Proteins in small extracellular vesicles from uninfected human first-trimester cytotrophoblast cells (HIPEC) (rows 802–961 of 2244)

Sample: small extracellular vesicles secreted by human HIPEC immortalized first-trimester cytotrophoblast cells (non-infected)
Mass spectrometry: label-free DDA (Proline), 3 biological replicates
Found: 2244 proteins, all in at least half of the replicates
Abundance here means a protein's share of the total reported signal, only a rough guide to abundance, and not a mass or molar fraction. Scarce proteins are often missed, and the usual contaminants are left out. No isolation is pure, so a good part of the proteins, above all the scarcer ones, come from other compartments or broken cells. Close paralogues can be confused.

Protein lifeguard 3 (TMBIM1) [Q969X1]: 0.017%, annotated in: membrane and lysosome; Heat shock protein 105 kDa (HSPH1) [Q92598]: 0.017%, annotated in: cytoplasm; Ribose-phosphate pyrophosphokinase 1 (PRPS1) [P60891]: 0.017%; Protein EFR3 homolog A (EFR3A) [Q14156]: 0.017%, annotated in: cell membrane and cytoplasm; Golgi apparatus protein 1 (GLG1) [Q92896]: 0.017%, annotated in: Golgi and cytoplasm; Cytochrome c (CYCS) [P99999]: 0.017%, annotated in: mitochondrion; Tropomyosin beta chain (TPM2) [P07951]: 0.017%, annotated in: cytoplasm and cytoskeleton; Plexin-A1 (PLXNA1) [Q9UIW2]: 0.017%, annotated in: cell membrane; Myeloid-associated differentiation marker (MYADM) [Q96S97]: 0.017%, annotated in: membrane; ATP-dependent 6-phosphofructokinase, liver type (PFKL) [P17858]: 0.017%, annotated in: cytoplasm; Dipeptidyl peptidase 3 (DPP3) [Q9NY33]: 0.017%, annotated in: cytoplasm and cytosol; E3 ubiquitin-protein ligase NEDD4 (NEDD4) [P46934]: 0.017%, annotated in: cytoplasm and nucleus; NEDD4-like E3 ubiquitin-protein ligase WWP2 (WWP2) [O00308]: 0.017%, annotated in: nucleus; NADPH--cytochrome P450 reductase (POR) [P16435]: 0.017%, annotated in: endoplasmic reticulum; Epidermal growth factor receptor substrate 15-like 1 (EPS15L1) [Q9UBC2]: 0.017%, annotated in: cell membrane and nucleus; ATP-dependent 6-phosphofructokinase, muscle type (PFKM) [P08237]: 0.017%, annotated in: cytoplasm; Calponin-3 (CNN3) [Q15417]: 0.017%; Signal recognition particle subunit SRP72 (SRP72) [O76094]: 0.017%, annotated in: cytoplasm and endoplasmic reticulum; Glutamine--tRNA ligase (QARS1) [P47897]: 0.017%, annotated in: cytoplasm and cytosol; Toll-interacting protein (TOLLIP) [Q9H0E2]: 0.017%, annotated in: cytoplasm and endosome; Protein transport protein Sec24C (SEC24C) [P53992]: 0.017%, annotated in: cytoplasmic vesicle and copii-coated vesicle membrane; Dihydrolipoyl dehydrogenase, mitochondrial (DLD) [P09622]: 0.017%, annotated in: mitochondrion and nucleus; Probable ATP-dependent RNA helicase DDX6 (DDX6) [P26196]: 0.016%, annotated in: cytoplasm and p-body; DnaJ homolog subfamily B member 1 (DNAJB1) [P25685]: 0.016%, annotated in: cytoplasm and nucleus; Galectin-3 (LGALS3) [P17931]: 0.016%, annotated in: cytoplasm and nucleus; Protein transport protein Sec61 subunit alpha isoform 1 (SEC61A1) [P61619]: 0.016%, annotated in: endoplasmic reticulum.
Eukaryotic translation initiation factor 1A, X-chromosomal (EIF1AX) [P47813]: 0.016%, annotated in: cytoplasm; Protein phosphatase methylesterase 1 (PPME1) [Q9Y570]: 0.016%; ADP/ATP translocase 3 (SLC25A6) [P12236]: 0.016%, annotated in: mitochondrion and membrane; Electron transfer flavoprotein subunit alpha, mitochondrial (ETFA) [P13804]: 0.016%, annotated in: mitochondrion; Retinol-binding protein 1 (RBP1) [P09455]: 0.016%, annotated in: cytoplasm and lipid droplet; Aconitate hydratase, mitochondrial (ACO2) [Q99798]: 0.016%, annotated in: mitochondrion; Myosin regulatory light polypeptide 9 (MYL9) [P24844]: 0.016%, annotated in: cytoplasm and cytoskeleton; Sorting nexin-1 (SNX1) [Q13596]: 0.016%, annotated in: endosome membrane and Golgi; Protein HEG homolog 1 (HEG1) [Q9ULI3]: 0.016%, annotated in: cell membrane and cell junction; Leucine-rich repeat-containing protein 59 (LRRC59) [Q96AG4]: 0.016%, annotated in: microsome membrane and endoplasmic reticulum; Ras-related protein Rab-5A (RAB5A) [P20339]: 0.016%, annotated in: cell membrane and early endosome membrane; Alcohol dehydrogenase class-3 (ADH5) [P11766]: 0.016%, annotated in: cytoplasm; Protein tyrosine phosphatase type IVA 2 (PTP4A2) [Q12974]: 0.016%, annotated in: cell membrane and early endosome; Large ribosomal subunit protein eL32 (RPL32) [P62910]: 0.016%, annotated in: cytoplasm; CD276 antigen (CD276) [Q5ZPR3]: 0.016%, annotated in: membrane; Actin-binding protein WASF2 (WASF2) [Q9Y6W5]: 0.016%, annotated in: cytoplasm and cytoskeleton; FACT complex subunit SSRP1 (SSRP1) [Q08945]: 0.016%, annotated in: nucleus and nucleolus; Importin subunit alpha-7 (KPNA6) [O60684]: 0.016%; ATP synthase peripheral stalk subunit OSCP, mitochondrial (ATP5PO) [P48047]: 0.016%, annotated in: mitochondrion; Phosphatidylinositol 4-kinase alpha (PI4KA) [P42356]: 0.016%, annotated in: cytoplasm and cell membrane; Claudin domain-containing protein 1 (CLDND1) [Q9NY35]: 0.016%, annotated in: cell junction and tight junction; Phosphatidylinositol-3-phosphatase SAC1 (SACM1L) [Q9NTJ5]: 0.016%, annotated in: endoplasmic reticulum and Golgi; E3 ubiquitin-protein ligase SMURF2 (SMURF2) [Q9HAU4]: 0.016%, annotated in: nucleus and cytoplasm; Sorting nexin-2 (SNX2) [O60749]: 0.016%, annotated in: early endosome membrane and cell projection; E3 ubiquitin-protein ligase HUWE1 (HUWE1) [Q7Z6Z7]: 0.016%, annotated in: cytoplasm and nucleus; Vesicular integral-membrane protein VIP36 (LMAN2) [Q12907]: 0.016%, annotated in: endoplasmic reticulum and Golgi.
Twinfilin-1 (TWF1) [Q12792]: 0.016%, annotated in: cytoplasm and cytoskeleton; Histone H1.2 (H1-2) [P16403]: 0.016%, annotated in: nucleus and chromosome; Neuropilin-1 (NRP1) [O14786]: 0.015%, annotated in: secreted and mitochondrion; Phospholipase D2 (PLD2) [O14939]: 0.015%, annotated in: cell membrane; Paxillin (PXN) [P49023]: 0.015%, annotated in: cytoplasm and cytoskeleton; ADP-ribosylation factor-like protein 8A (ARL8A) [Q96BM9]: 0.015%, annotated in: late endosome membrane and lysosome; Ataxin-2-like protein (ATXN2L) [Q8WWM7]: 0.015%, annotated in: membrane and cytoplasm; 3-hydroxyacyl-CoA dehydrogenase type-2 (HSD17B10) [Q99714]: 0.015%, annotated in: mitochondrion; Matrix metalloproteinase-14 (MMP14) [P50281]: 0.015%, annotated in: cell membrane and melanosome; Ubiquitin carboxyl-terminal hydrolase 14 (USP14) [P54578]: 0.015%, annotated in: cytoplasm and cell membrane; Neutral amino acid transporter B(0) (SLC1A5) [Q15758]: 0.015%, annotated in: cell membrane and melanosome; Dihydrolipoyllysine-residue succinyltransferase component of 2-oxoglutarate dehydrogenase complex, mitochondrial (DLST) [P36957]: 0.015%, annotated in: mitochondrion and nucleus; Cysteine-rich protein 1 (CRIP1) [P50238]: 0.015%; ATP-dependent RNA helicase DDX19A (DDX19A) [Q9NUU7]: 0.015%, annotated in: cytoplasm and nucleus; Vacuolar protein sorting-associated protein 29 (VPS29) [Q9UBQ0]: 0.015%, annotated in: cytoplasm and membrane; Calcium uniporter protein, mitochondrial (MCU) [Q8NE86]: 0.015%, annotated in: mitochondrion; Large proline-rich protein BAG6 (BAG6) [P46379]: 0.015%, annotated in: cytoplasm and cytosol; Broad substrate specificity ATP-binding cassette transporter ABCG2 (ABCG2) [Q9UNQ0]: 0.015%, annotated in: cell membrane and apical cell membrane; Ras-related protein Rab-34 (RAB34) [Q9BZG1]: 0.015%, annotated in: cytoplasm and Golgi; Endoplasmic reticulum-Golgi intermediate compartment protein 1 (ERGIC1) [Q969X5]: 0.015%, annotated in: endoplasmic reticulum and Golgi; Protein FAM3C (FAM3C) [Q92520]: 0.015%, annotated in: secreted and cytoplasmic vesicle; ATP-binding cassette sub-family F member 1 (ABCF1) [Q8NE71]: 0.014%, annotated in: cytoplasm and nucleus; Serine/arginine-rich splicing factor 1 (SRSF1) [Q07955]: 0.014%, annotated in: cytoplasm and nucleus; Carbonyl reductase [NADPH] 1 (CBR1) [P16152]: 0.014%, annotated in: cytoplasm; Ras-related protein Rab-12 (RAB12) [Q6IQ22]: 0.014%, annotated in: recycling endosome membrane and lysosome; Large ribosomal subunit protein eL42 (RPL36A) [P83881]: 0.014%, annotated in: cytoplasm.
Cellular retinoic acid-binding protein 1 (CRABP1) [P29762]: 0.014%, annotated in: cytoplasm; Platelet-activating factor acetylhydrolase IB subunit alpha2 (PAFAH1B2) [P68402]: 0.014%, annotated in: cytoplasm; Nuclear migration protein nudC (NUDC) [Q9Y266]: 0.014%, annotated in: cytoplasm and cytoskeleton; Kinesin light chain 1 (KLC1) [Q07866]: 0.014%, annotated in: cell projection and growth cone; Surfeit locus protein 4 (SURF4) [O15260]: 0.014%, annotated in: endoplasmic reticulum and Golgi; Small ubiquitin-related modifier 2 (SUMO2) [P61956]: 0.014%, annotated in: nucleus and pml body; F-actin-capping protein subunit alpha-2 (CAPZA2) [P47755]: 0.014%; Ras GTPase-activating protein-binding protein 1 (G3BP1) [Q13283]: 0.014%, annotated in: cytoplasm and cytosol; Heterogeneous nuclear ribonucleoprotein A0 (HNRNPA0) [Q13151]: 0.014%, annotated in: nucleus; Glucose-6-phosphate 1-dehydrogenase (G6PD) [P11413]: 0.014%, annotated in: cytoplasm and cytosol; Ras-related protein Rab-13 (RAB13) [P51153]: 0.014%, annotated in: cell membrane and cytoplasmic vesicle membrane; Fatty acid-binding protein 5 (FABP5) [Q01469]: 0.014%, annotated in: cytoplasm and nucleus; Cysteine-rich protein 2 (CRIP2) [P52943]: 0.014%; Vacuolar protein sorting-associated protein 37C (VPS37C) [A5D8V6]: 0.014%, annotated in: late endosome membrane; Rho-related GTP-binding protein RhoJ (RHOJ) [Q9H4E5]: 0.014%, annotated in: cell membrane; Acyl-protein thioesterase 1 (LYPLA1) [O75608]: 0.014%, annotated in: cytoplasm and cell membrane; ATP-dependent 6-phosphofructokinase, platelet type (PFKP) [Q01813]: 0.014%, annotated in: cytoplasm; Eukaryotic translation initiation factor 5B (EIF5B) [O60841]: 0.014%, annotated in: cytoplasm; Cytoskeleton-associated protein 5 (CKAP5) [Q14008]: 0.014%, annotated in: cytoplasm and cytoskeleton; Small ribosomal subunit protein eS28 (RPS28) [P62857]: 0.014%, annotated in: cytoplasm and cytosol; Solute carrier family 23 member 2 (SLC23A2) [Q9UGH3]: 0.014%, annotated in: cell membrane; Eukaryotic translation initiation factor 6 (EIF6) [P56537]: 0.014%, annotated in: cytoplasm and nucleus; Ornithine aminotransferase, mitochondrial (OAT) [P04181]: 0.014%, annotated in: mitochondrion; Coactosin-like protein (COTL1) [Q14019]: 0.014%, annotated in: cytoplasm and cytoskeleton; Platelet-activating factor acetylhydrolase IB subunit alpha1 (PAFAH1B3) [Q15102]: 0.014%, annotated in: cytoplasm; Protocadherin gamma-B1 (PCDHGB1) [Q9Y5G3]: 0.014%, annotated in: cell membrane.
Histone-arginine methyltransferase CARM1 (CARM1) [Q86X55]: 0.014%, annotated in: nucleus and cytoplasm; Sorting nexin-5 (SNX5) [Q9Y5X3]: 0.014%, annotated in: endosome and early endosome; Sodium bicarbonate cotransporter 3 (SLC4A7) [Q9Y6M7]: 0.014%, annotated in: basolateral cell membrane and apical cell membrane; Histone-binding protein RBBP4 (RBBP4) [Q09028]: 0.014%, annotated in: nucleus and chromosome; Palladin (PALLD) [Q8WX93]: 0.014%, annotated in: cytoplasm and cytoskeleton; Raftlin (RFTN1) [Q14699]: 0.014%, annotated in: cell membrane and cytoplasm; PDZ and LIM domain protein 7 (PDLIM7) [Q9NR12]: 0.014%, annotated in: cytoplasm and cytoskeleton; Membrane-associated progesterone receptor component 1 (PGRMC1) [O00264]: 0.014%, annotated in: microsome membrane and smooth endoplasmic reticulum membrane; Nascent polypeptide-associated complex subunit alpha, muscle-specific form (NACA) [E9PAV3]: 0.014%, annotated in: cytoplasm and nucleus; Phospholipid-transporting ATPase IG (ATP11C) [Q8NB49]: 0.013%, annotated in: cell membrane and endoplasmic reticulum; PAN2-PAN3 deadenylation complex subunit PAN3 (PAN3) [Q58A45]: 0.013%, annotated in: cytoplasm and p-body; Thioredoxin-dependent peroxide reductase, mitochondrial (PRDX3) [P30048]: 0.013%, annotated in: mitochondrion and cytoplasm; Solute carrier family 12 member 4 (SLC12A4) [Q9UP95]: 0.013%, annotated in: cell membrane; Chromosome-associated kinesin KIF4A (KIF4A) [O95239]: 0.013%, annotated in: nucleus and cytoplasm; Succinyl-CoA:3-ketoacid coenzyme A transferase 1, mitochondrial (OXCT1) [P55809]: 0.013%, annotated in: mitochondrion; Transforming growth factor beta-1-induced transcript 1 protein (TGFB1I1) [O43294]: 0.013%, annotated in: cell junction and focal adhesion; Adapter SH3BGRL (SH3BGRL) [O75368]: 0.013%, annotated in: cytoplasm and cytosol; rRNA 2'-O-methyltransferase fibrillarin (FBL) [P22087]: 0.013%, annotated in: nucleus and nucleolus; Ras-related protein Rap-2b (RAP2B) [P61225]: 0.013%, annotated in: recycling endosome membrane; Solute carrier family 12 member 2 (SLC12A2) [P55011]: 0.013%, annotated in: basolateral cell membrane; Hypoxia up-regulated protein 1 (HYOU1) [Q9Y4L1]: 0.013%, annotated in: endoplasmic reticulum; Signal peptidase complex catalytic subunit SEC11A (SEC11A) [P67812]: 0.013%, annotated in: endoplasmic reticulum; CTP synthase 1 (CTPS1) [P17812]: 0.013%, annotated in: cytoplasm and cytosol; Large ribosomal subunit protein uL13 (RPL13A) [P40429]: 0.013%, annotated in: cytoplasm; Peptidyl-prolyl cis-trans isomerase D (PPID) [Q08752]: 0.013%, annotated in: cytoplasm and nucleus; Mitochondrial dicarboxylate carrier (SLC25A10) [Q9UBX3]: 0.013%, annotated in: mitochondrion.
Protein arginine N-methyltransferase 5 (PRMT5) [O14744]: 0.013%, annotated in: cytoplasm and nucleus; Glia maturation factor beta (GMFB) [P60983]: 0.013%; Sodium-coupled neutral amino acid symporter 1 (SLC38A1) [Q9H2H9]: 0.013%, annotated in: cell membrane; Tensin-2 (TNS2) [TNS2_HUMAN]: 0.013%; Polyubiquitin-B (UBB) [P0CG47]: 0.013%, annotated in: cytoplasm and nucleus; Sperm-associated antigen 1 (SPAG1) [Q07617]: 0.013%, annotated in: cytoplasm and dynein axonemal particle; E3 ubiquitin-protein ligase rififylin (RFFL) [Q8WZ73]: 0.013%, annotated in: cytoplasm and cytosol; Volume-regulated anion channel subunit LRRC8A (LRRC8A) [Q8IWT6]: 0.013%, annotated in: cell membrane and lysosome; Protocadherin Fat 1 (FAT1) [Q14517]: 0.013%, annotated in: cell membrane and nucleus; Transmembrane protein 43 (TMEM43) [Q9BTV4]: 0.013%, annotated in: endoplasmic reticulum and nucleus; GTP-binding protein Rheb (RHEB) [Q15382]: 0.013%, annotated in: endomembrane system and lysosome; Cadherin-13 (CDH13) [P55290]: 0.013%, annotated in: cell membrane and cytoplasm; Translin (TSN) [Q15631]: 0.013%, annotated in: cytoplasm and nucleus; Small ribosomal subunit protein uS14 (RPS29) [P62273]: 0.013%, annotated in: cytoplasm and cytosol; AP-1 complex subunit beta-1 (AP1B1) [Q10567]: 0.013%, annotated in: Golgi and cytoplasmic vesicle; Leucine-rich repeat-containing protein 57 (LRRC57) [Q8N9N7]: 0.013%, annotated in: membrane; Cadherin-2 (CDH2) [P19022]: 0.013%, annotated in: cell membrane and sarcolemma; Coiled-coil and C2 domain-containing protein 1B (CC2D1B) [Q5T0F9]: 0.013%, annotated in: nucleus; Tight junction protein 2 (TJP2) [Q9UDY2]: 0.013%, annotated in: cell junction and adherens junction; Vesicle-associated membrane protein-associated protein A (VAPA) [Q9P0L0]: 0.013%, annotated in: endoplasmic reticulum and cell membrane; Large ribosomal subunit protein uL24 (RPL26) [P61254]: 0.013%, annotated in: cytoplasm; Transmembrane protein 33 (TMEM33) [P57088]: 0.012%, annotated in: endoplasmic reticulum and melanosome; Protein FAM49B (FAM49B) [FA49B_HUMAN]: 0.012%; Proteasome subunit beta type-7 (PSMB7) [Q99436]: 0.012%, annotated in: cytoplasm and nucleus; Tubulointerstitial nephritis antigen-like (TINAGL1) [Q9GZM7]: 0.012%, annotated in: secreted; Splicing factor 3A subunit 3 (SF3A3) [Q12874]: 0.012%, annotated in: nucleus.
Basic leucine zipper and W2 domain-containing protein 1 (BZW1) [BZW1_HUMAN]: 0.012%; Peptidyl-prolyl cis-trans isomerase FKBP3 (FKBP3) [Q00688]: 0.012%, annotated in: nucleus; V-type proton ATPase 116 kDa subunit a 1 (ATP6V0A1) [Q93050]: 0.012%, annotated in: cytoplasmic vesicle and clathrin-coated vesicle membrane; FACT complex subunit SPT16 (SUPT16H) [Q9Y5B9]: 0.012%, annotated in: nucleus and chromosome.